# 60S ribosomal protein L7-2 (LOC100191368) in Zea mays

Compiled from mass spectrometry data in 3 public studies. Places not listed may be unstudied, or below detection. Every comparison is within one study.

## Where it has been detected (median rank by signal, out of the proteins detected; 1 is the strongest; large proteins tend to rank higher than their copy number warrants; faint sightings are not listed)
- root (Zea mays with Herbaspirillum seropedicae) — #360 of 1000 (1 study)
- embryo — #720 of 1700 (1 study)
- root — #1300 of 2200 (1 study)

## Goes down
- callus induced in culture from immature zygotic embryos of maize Tuxpeño VS-535 vs immature zygotic embryos of maize Tuxpeño VS-535 | callus induced from immature embryo (one month) vs immature embryo | quantified only in Immature embryo (n=3)